Title: pcca-1 Propionyl-CoA carboxylase alpha chain, mitochondrial, Caenorhabditis elegans

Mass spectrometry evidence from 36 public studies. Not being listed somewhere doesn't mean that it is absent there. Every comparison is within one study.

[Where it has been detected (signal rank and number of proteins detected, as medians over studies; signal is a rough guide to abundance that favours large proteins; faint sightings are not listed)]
  dauer larva — rank 82 of 3100 (1 study)
  whole animal — rank 140 of 4700 (4 studies, 48 to 230)
  young adult — rank 120 of 3000 (4 studies, 66 to 220)
  larva — rank 160 of 3300 (1 study)
  whole organism — rank 220 of 4100 (6 studies, 120 to 580)
  L4 larva — rank 250 of 3800 (2 studies, 110 to 380)
  gravid adult — rank 240 of 3400 (1 study)
  whole worm — rank 160 of 1400 (1 study)
  whole body (Caenorhabditis elegans with Salmonella enterica) — rank 80 of 320 (1 study)
  whole body — rank 340 of 4700 (11 studies, middle half 140 to 420)
  intestine — rank 490 of 2100 (1 study)
  embryo — rank 500 of 1900 (1 study)
  adult worm — rank 640 of 2100 (1 study)
  gonad — rank 890 of 2500 (1 study)

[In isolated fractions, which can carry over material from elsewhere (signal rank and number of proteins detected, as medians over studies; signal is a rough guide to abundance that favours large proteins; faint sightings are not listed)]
  whole-animal lysate, insoluble fraction — rank 31 of 2700 (1 study)
  whole-animal lysate, soluble fraction — rank 49 of 4000 (1 study)
  whole animal, insoluble fraction — rank 97 of 3900 (1 study)
  whole animal, polysomes — rank 270 of 2900 (1 study)
  larva, soluble fraction — rank 220 of 790 (1 study)
  L4 larva, mitochondria — rank 830 of 5900 (1 study)

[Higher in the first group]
  adult day 5 vs adult day 1 [single whole adult Caenorhabditis elegans worms]: 2-fold (n=11)

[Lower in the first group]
  adult day 10 vs adult day 5 [single whole adult Caenorhabditis elegans worms]: 1.7-fold (n=10)

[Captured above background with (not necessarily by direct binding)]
  anti-Lys48-linked polyubiquitin IP vs anti-FLAG control IP [immunoprecipitates from wild-type Caenorhabditis elegans at day 5 of adulthood]: 3.8-fold (n=3)
  SUTU-7::TurboID pull-down vs rab-3 promoter TurboID control pull-down [streptavidin pull-downs from whole-worm lysates of Caenorhabditis elegans]: 9-fold (n=3)

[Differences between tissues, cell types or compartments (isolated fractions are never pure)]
  gonad vs intestine, single-worm tissue [Caenorhabditis elegans]: 2.9-fold lower (n=6)
  gonad vs intestine, tissue pooled from five worms [Caenorhabditis elegans]: 4.3-fold lower (n=4)
  gonad vs intestine [Caenorhabditis elegans]: 5.1-fold lower (n=3)